CL 74:10

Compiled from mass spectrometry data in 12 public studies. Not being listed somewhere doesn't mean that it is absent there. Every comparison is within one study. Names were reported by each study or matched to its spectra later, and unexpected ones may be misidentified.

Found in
- skeletal muscle (Mus musculus): 2 studies
- heart (Mus musculus): 2 studies
- BT-549 cells (Homo sapiens): 1 study
- aortic valve (Homo sapiens): 1 study
- RCC4 cells (Homo sapiens): 1 study
- epididymal adipose tissue (Mus musculus): 1 study
- cerebral cortex (Mus musculus): 1 study
- liver (Mus musculus): 1 study
- kidney (Mus musculus): 1 study
- inguinal adipose tissue (Mus musculus): 1 study
- perigonadal adipose tissue (Mus musculus): 1 study
- white adipose tissue (Mus musculus): 1 study
- gastrocnemius muscle (Rattus norvegicus): 1 study
- heart (Rattus norvegicus): 1 study
- kidney (Rattus norvegicus): 1 study
- liver (Rattus norvegicus): 1 study
- brown adipose tissue (Rattus norvegicus): 1 study

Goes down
- cerebral cortex of male C57BL/6J mice | aged (112 weeks) vs young (8 weeks) | 2.6× (n=5)
- tibialis anterior muscle of mice | mdx/mTR vs wild type | 2× (n=6)
- left supraspinatus muscle of rats | 30 days after rotator cuff tear vs before tear | 2.8× (n=5)